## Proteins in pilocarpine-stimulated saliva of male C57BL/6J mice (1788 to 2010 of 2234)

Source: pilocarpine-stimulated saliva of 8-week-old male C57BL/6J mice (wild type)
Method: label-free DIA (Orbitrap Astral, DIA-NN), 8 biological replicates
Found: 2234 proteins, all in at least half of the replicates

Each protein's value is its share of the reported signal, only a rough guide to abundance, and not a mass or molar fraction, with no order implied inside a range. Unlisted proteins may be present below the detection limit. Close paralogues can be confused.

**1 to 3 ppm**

| Symbol | Accession | Protein name |
| --- | --- | --- |
| Abca12 | E9Q876 | Glucosylceramide transporter ABCA12 |
| Abcf1 | Q6P542 | ATP-binding cassette sub-family F member 1 |
| Abcf2 | Q99LE6 | ATP-binding cassette sub-family F member 2 |
| Abr | Q5SSL4 | Active breakpoint cluster region-related protein |
| Acadvl | P50544 | Very long-chain specific acyl-CoA dehydrogenase, mitochondrial |
| Acat1 | Q8QZT1 | Acetyl-CoA acetyltransferase, mitochondrial |
| Acat2 | Q8CAY6 | Acetyl-CoA acetyltransferase, cytosolic |
| Actl6a | Q9Z2N8 | Actin-like protein 6A |
| Acy1 | Q99JW2 | Aminoacylase-1 |
| Adss1 | P28650 | Adenylosuccinate synthetase isozyme 1 |
| Ago2 | Q8CJG0 | Protein argonaute-2 |
| Akr1c13 | Q8VC28 | Aldo-keto reductase family 1 member C13 |
| Aldh1a3 | Q9JHW9 | Retinaldehyde dehydrogenase 3 |
| Aldh5a1 | Q8BWF0 | Succinate-semialdehyde dehydrogenase, mitochondrial |
| Ankfy1 | Q810B6 | Rabankyrin-5 |
| Ap1g2 | O88512 | AP-1 complex subunit gamma-like 2 |
| Ap3b1 | Q9Z1T1 | AP-3 complex subunit beta-1 |
| Ap3m1 | Q9JKC8 | AP-3 complex subunit mu-1 |
| Api5 | O35841 | Apoptosis inhibitor 5 |
| Apobr | Q8VBT6 | Apolipoprotein B receptor |
| Arhgef1 | Q61210 | Rho guanine nucleotide exchange factor 1 |
| Arpc5l | Q9D898 | Actin-related protein 2/3 complex subunit 5-like protein |
| Ass1 | P16460 | Argininosuccinate synthase |
| Bag6 | Q9Z1R2 | Large proline-rich protein BAG6 |
| Banf1 | O54962 | Barrier-to-autointegration factor |
| Basp1 | Q91XV3 | Brain acid soluble protein 1 |
| Camk1d | Q8BW96 | Calcium/calmodulin-dependent protein kinase type 1D |
| Casp1 | P29452 | Caspase-1 |
| Cbx3 | P23198 | Chromobox protein homolog 3 |
| Cdc42bpb | Q7TT50 | Serine/threonine-protein kinase MRCK beta |
| Cftr | P26361 | Cystic fibrosis transmembrane conductance regulator |
| Cgn | P59242 | Cingulin |
| Cisd2 | Q9CQB5 | CDGSH iron-sulfur domain-containing protein 2 |
| Clic6 | Q8BHB9 | Chloride intracellular channel protein 6 |
| Clps | Q9CQC2 | Colipase |
| Clta | O08585 | Clathrin light chain A |
| Cmas | Q99KK2 | N-acylneuraminate cytidylyltransferase |
| Copg1 | Q9QZE5 | Coatomer subunit gamma-1 |
| Cops2 | P61202 | COP9 signalosome complex subunit 2 |
| Cops8 | Q8VBV7 | COP9 signalosome complex subunit 8 |
| Coro7 | Q9D2V7 | Coronin-7 |
| Cox7a2 | P48771 | Cytochrome c oxidase subunit 7A2, mitochondrial |
| Cpox | P36552 | Oxygen-dependent coproporphyrinogen-III oxidase, mitochondrial |
| Crk | Q64010 | Adapter molecule crk |
| Crkl | P47941 | Crk-like protein |
| Csf1r | P09581 | Macrophage colony-stimulating factor 1 receptor |
| Ctsf | Q9R013 | Cathepsin F |
| Daam1 | Q8BPM0 | Disheveled-associated activator of morphogenesis 1 |
| Dad1 | P61804 | Dolichyl-diphosphooligosaccharide--protein glycosyltransferase subunit DAD1 |
| Ddx39a | Q8VDW0 | ATP-dependent RNA helicase DDX39A |
| Ddx6 | P54823 | Probable ATP-dependent RNA helicase DDX6 |
| Dhcr7 | O88455 | 7-dehydrocholesterol reductase |
| Dhrs4 | Q99LB2 | Dehydrogenase/reductase SDR family member 4 |
| Dlat | Q8BMF4 | Dihydrolipoyllysine-residue acetyltransferase component of pyruvate dehydrogenase complex, mitochondrial |
| Dnajb1 | Q9QYJ3 | DnaJ homolog subfamily B member 1 |
| Dnajb6 | O54946 | DnaJ homolog subfamily B member 6 |
| Ecpas | Q6PDI5 | Proteasome adapter and scaffold protein ECM29 |
| Eepd1 | Q3TGW2 | Endonuclease/exonuclease/phosphatase family domain-containing protein 1 |
| Efemp1 | Q8BPB5 | EGF-containing fibulin-like extracellular matrix protein 1 |
| Eif3g | Q9Z1D1 | Eukaryotic translation initiation factor 3 subunit G |
| Eif3m | Q99JX4 | Eukaryotic translation initiation factor 3 subunit M |
| Eif4b | Q8BGD9 | Eukaryotic translation initiation factor 4B |
| Eif4e | P63073 | Eukaryotic translation initiation factor 4E |
| Eif4g2 | Q62448 | Eukaryotic translation initiation factor 4 gamma 2 |
| Eif4h | Q9WUK2 | Eukaryotic translation initiation factor 4H |
| Enpp5 | Q9EQG7 | Ectonucleotide pyrophosphatase/phosphodiesterase family member 5 |
| Eps15 | P42567 | Epidermal growth factor receptor substrate 15 |
| Eps15l1 | Q60902 | Epidermal growth factor receptor substrate 15-like 1 |
| Exoc4 | O35382 | Exocyst complex component 4 |
| F13b | Q07968 | Coagulation factor XIII B chain |
| Fam107b | Q3TGF2 | Protein FAM107B |
| Farsa | Q8C0C7 | Phenylalanine--tRNA ligase alpha subunit |
| Fhl1 | P97447 | Four and a half LIM domains protein 1 |
| Fnbp1 | Q80TY0 | Formin-binding protein 1 |
| Fntb | Q8K2I1 | Protein farnesyltransferase subunit beta |
| G3bp1 | P97855 | Ras GTPase-activating protein-binding protein 1 |
| Gas6 | Q61592 | Growth arrest-specific protein 6 |
| Gcn1 | E9PVA8 | Stalled ribosome sensor GCN1 |
| Gcnt1 | Q09324 | Beta-1,3-galactosyl-O-glycosyl-glycoprotein beta-1,6-N-acetylglucosaminyltransferase |
| Gga1 | Q8R0H9 | ADP-ribosylation factor-binding protein GGA1 |
| Glipr2 | Q9CYL5 | Golgi-associated plant pathogenesis-related protein 1 |
| Grk2 | Q99MK8 | Beta-adrenergic receptor kinase 1 |
| H2bc21/H2bc26/H2bu2 | Q64524 | Histone H2B type 2-E |
| Hapln4 | Q80WM4 | Hyaluronan and proteoglycan link protein 4 |
| Hdac1 | O09106 | Histone deacetylase 1 |
| Hectd1 | Q69ZR2 | E3 ubiquitin-protein ligase HECTD1 |
| Hgfac | Q9R098 | Hepatocyte growth factor activator serine protease |
| Hm13 | Q9D8V0 | Signal peptide peptidase |
| Hnrnph1 | O35737 | Heterogeneous nuclear ribonucleoprotein H |
| Hnrnpul1 | Q8VDM6 | Heterogeneous nuclear ribonucleoprotein U-like protein 1 |
| Hspa4l | P48722 | Heat shock 70 kDa protein 4L |
| Hsph1 | Q61699 | Heat shock protein 105 kDa |
| Idh2 | P54071 | Isocitrate dehydrogenase [NADP], mitochondrial |
| Idh3a | Q9D6R2 | Isocitrate dehydrogenase [NAD] subunit alpha, mitochondrial |
| Ifi202 | Q9R002 | Interferon-activable protein 202 |
| Il36g | Q8R460 | Interleukin-36 gamma |
| Ilf3 | Q9Z1X4 | Interleukin enhancer-binding factor 3 |
| Ipo7 | Q9EPL8 | Importin-7 |
| Itm2b | O89051 | Integral membrane protein 2B |
| Itpr3 | P70227 | Inositol 1,4,5-trisphosphate-gated calcium channel ITPR3 |
| Kctd4 | Q9D7X1 | BTB/POZ domain-containing protein KCTD4 |
| Kctd5 | Q8VC57 | BTB/POZ domain-containing protein KCTD5 |
| Keap1 | Q9Z2X8 | Kelch-like ECH-associated protein 1 |
| Khsrp | Q3U0V1 | Far upstream element-binding protein 2 |
| Kpna3 | O35344 | Importin subunit alpha-4 |
| Lamb3 | Q61087 | Laminin subunit beta-3 |
| Lcat | P16301 | Phosphatidylcholine-sterol acyltransferase |
| Lmtk2 | Q3TYD6 | Serine/threonine-protein kinase LMTK2 |
| Lrrc15 | Q80X72 | Leucine-rich repeat-containing protein 15 |
| Lrrc57 | Q9D1G5 | Leucine-rich repeat-containing protein 57 |
| Lyn | P25911 | Tyrosine-protein kinase Lyn |
| Macf1 | Q9QXZ0 | Microtubule-actin cross-linking factor 1, isoforms 1/2/3/4 |
| Map2k3 | O09110 | Dual specificity mitogen-activated protein kinase kinase 3 |
| Mat2b | Q99LB6 | Methionine adenosyltransferase 2 subunit beta |
| Mbl2 | P41317 | Mannose-binding protein C |
| Mcemp1 | Q9D8U6 | Mast cell-expressed membrane protein 1 |
| Mgst3 | Q9CPU4 | Glutathione S-transferase 3, mitochondrial |
| Mob2 | Q8VI63 | MOB kinase activator 2 |
| Mocs1 | Q5RKZ7 | Molybdenum cofactor biosynthesis protein 1 |
| Myo1f | P70248 | Unconventional myosin-If |
| Myof | Q69ZN7 | Myoferlin |
| Nagk | Q9QZ08 | N-acetyl-D-glucosamine kinase |
| Nagpa | Q8BJ48 | N-acetylglucosamine-1-phosphodiester alpha-N-acetylglucosaminidase |
| Nckap1 | P28660 | Nck-associated protein 1 |
| Ndufs2 | Q91WD5 | NADH dehydrogenase [ubiquinone] iron-sulfur protein 2, mitochondrial |
| Ndufs3 | Q9DCT2 | NADH dehydrogenase [ubiquinone] iron-sulfur protein 3, mitochondrial |
| Nid2 | O88322 | Nidogen-2 |
| Nit1 | Q8VDK1 | Deaminated glutathione amidase |
| Nop56 | Q9D6Z1 | Nucleolar protein 56 |
| Npdc1 | Q64322 | Neural proliferation differentiation and control protein 1 |
| Nt5c | Q9JM14 | 5'(3')-deoxyribonucleotidase, cytosolic type |
| Numa1 | E9Q7G0 | Nuclear mitotic apparatus protein 1 |
| Nxn | P97346 | Nucleoredoxin |
| Nxpe4 | Q52KP5 | NXPE family member 4 |
| Oplah | Q8K010 | 5-oxoprolinase |
| Pacsin3 | Q99JB8 | Protein kinase C and casein kinase II substrate protein 3 |
| Padi2 | Q08642 | Protein-arginine deiminase type-2 |
| Paics | Q9DCL9 | Bifunctional phosphoribosylaminoimidazole carboxylase/phosphoribosylaminoimidazole succinocarboxamide synthetase |
| Paip1 | Q8VE62 | Polyadenylate-binding protein-interacting protein 1 |
| Paox | Q8C0L6 | Peroxisomal N(1)-acetyl-spermine/spermidine oxidase |
| Papss2 | O88428 | Bifunctional 3'-phosphoadenosine 5'-phosphosulfate synthase 2 |
| Parvg | Q9ERD8 | Gamma-parvin |
| Pc | Q05920 | Pyruvate carboxylase, mitochondrial |
| Pdlim2 | Q8R1G6 | PDZ and LIM domain protein 2 |
| Pdxdc1 | Q99K01 | Pyridoxal-dependent decarboxylase domain-containing protein 1 |
| Pfdn2 | O70591 | Prefoldin subunit 2 |
| Pfn2 | Q9JJV2 | Profilin-2 |
| Pgm3 | Q9CYR6 | Phosphoacetylglucosamine mutase |
| Pinlyp | Q9CQD7 | phospholipase A2 inhibitor and Ly6/PLAUR domain-containing protein |
| Plod1 | Q9R0E2 | Procollagen-lysine,2-oxoglutarate 5-dioxygenase 1 |
| Pltp | P55065 | Phospholipid transfer protein |
| Pnlip | Q6P8U6 | Pancreatic triacylglycerol lipase |
| Ppm1a | P49443 | Protein phosphatase 1A |
| Ppp1r7 | Q3UM45 | Protein phosphatase 1 regulatory subunit 7 |
| Prnp | P04925 | Major prion protein |
| Pros1 | Q08761 | Vitamin K-dependent protein S |
| Prpsap1 | Q9D0M1 | Phosphoribosyl pyrophosphate synthase-associated protein 1 |
| Prss22 | Q9ER10 | Brain-specific serine protease 4 |
| Psen1 | P49769 | Presenilin-1 |
| Psmd5 | Q8BJY1 | 26S proteasome non-ATPase regulatory subunit 5 |
| Psmd9 | Q9CR00 | 26S proteasome non-ATPase regulatory subunit 9 |
| Ptk7 | Q8BKG3 | Inactive tyrosine-protein kinase 7 |
| Puf60 | Q3UEB3 | Poly(U)-binding-splicing factor PUF60 |
| Rab1b | Q9D1G1 | Ras-related protein Rab-1B |
| Rabif | Q91X96 | Guanine nucleotide exchange factor MSS4 |
| Rcc1 | Q8VE37 | Regulator of chromosome condensation |
| Rcsd1 | Q3UZA1 | CapZ-interacting protein |
| Rdh12 | Q8BYK4 | Retinol dehydrogenase 12 |
| Rer1 | Q9CQU3 | Protein RER1 |
| Rgn | Q64374 | Regucalcin |
| Rnase4 | Q9JJH1 | Ribonuclease 4 |
| Rp2 | Q9EPK2 | Protein XRP2 |
| Rpl34 | Q9D1R9 | Large ribosomal subunit protein eL34 |
| Rpl36 | P47964 | Large ribosomal subunit protein eL36 |
| Rpl38 | Q9JJI8 | Large ribosomal subunit protein eL38 |
| Rps21 | Q9CQR2 | Small ribosomal subunit protein eS21 |
| Rrbp1 | Q99PL5 | Ribosome-binding protein 1 |
| Ruvbl1 | P60122 | RuvB-like 1 |
| Ruvbl2 | Q9WTM5 | RuvB-like 2 |
| Sarnp | Q9D1J3 | SAP domain-containing ribonucleoprotein |
| Sdc4 | O35988 | Syndecan-4 |
| Sdha | Q8K2B3 | Succinate dehydrogenase [ubiquinone] flavoprotein subunit, mitochondrial |
| Sec14l2 | Q99J08 | SEC14-like protein 2 |
| Serinc3 | Q9QZI9 | Serine incorporator 3 |
| Sgpl1 | Q8R0X7 | Sphingosine-1-phosphate lyase 1 |
| Sh3bp1 | P55194 | SH3 domain-binding protein 1 |
| Skap2 | Q3UND0 | Src kinase-associated phosphoprotein 2 |
| Slc44a2 | Q8BY89 | Choline transporter-like protein 2 |
| Slfn1 | Q9Z0I7 | Schlafen family member 1 |
| Smap1 | Q91VZ6 | Stromal membrane-associated protein 1 |
| Snf8 | Q9CZ28 | Vacuolar-sorting protein SNF8 |
| Snrnp70 | Q62376 | U1 small nuclear ribonucleoprotein 70 kDa |
| Snrpa | Q62189 | U1 small nuclear ribonucleoprotein A |
| Spag9 | Q58A65 | C-Jun-amino-terminal kinase-interacting protein 4 |
| Spcs1 | Q9D958 | Signal peptidase complex subunit 1 |
| Spcs2 | Q9CYN2 | Signal peptidase complex subunit 2 |
| Sqor | Q9R112 | Sulfide:quinone oxidoreductase, mitochondrial |
| Srsf7 | Q8BL97 | Serine/arginine-rich splicing factor 7 |
| St3gal6 | Q8VIB3 | Type 2 lactosamine alpha-2,3-sialyltransferase |
| Stmn1 | P54227 | Stathmin |
| Stoml3 | Q6PE84 | Stomatin-like protein 3 |
| Strn | O55106 | Striatin |
| Stxbp5l | Q5DQR4 | Syntaxin-binding protein 5-like |
| Sugt1 | Q9CX34 | Protein SGT1 homolog |
| Sult1d1 | Q3UZZ6 | Sulfotransferase 1 family member D1 |
| Susd2 | Q9DBX3 | Sushi domain-containing protein 2 |
| Tecpr1 | Q80VP0 | Tectonin beta-propeller repeat-containing protein 1 |
| Tgm2 | P21981 | Protein-glutamine gamma-glutamyltransferase 2 |
| Tjp1 | P39447 | Tight junction protein 1 |
| Tm9sf2 | P58021 | Transmembrane 9 superfamily member 2 |
| Tmed2 | Q9R0Q3 | Transmembrane emp24 domain-containing protein 2 |
| Tnpo1 | Q8BFY9 | Transportin-1 |
| Tom1l2 | Q5SRX1 | TOM1-like protein 2 |
| Tor1b | Q9ER41 | Torsin-1B |
| Trappc1 | Q5NCF2 | Trafficking protein particle complex subunit 1 |
| Ube2m | P61082 | NEDD8-conjugating enzyme Ubc12 |
| Upp1 | P52624 | Uridine phosphorylase 1 |
| Uqcrq | Q9CQ69 | Cytochrome b-c1 complex subunit 8 |
| Usp7 | Q6A4J8 | Ubiquitin carboxyl-terminal hydrolase 7 |
| Vbp1 | P61759 | Prefoldin subunit 3 |
| Vps29 | Q9QZ88 | Vacuolar protein sorting-associated protein 29 |
| Xpnpep2 | B1AVD1 | Xaa-Pro aminopeptidase 2 |
| Znf207 | Q9JMD0 | BUB3-interacting and GLEBS motif-containing protein ZNF207 |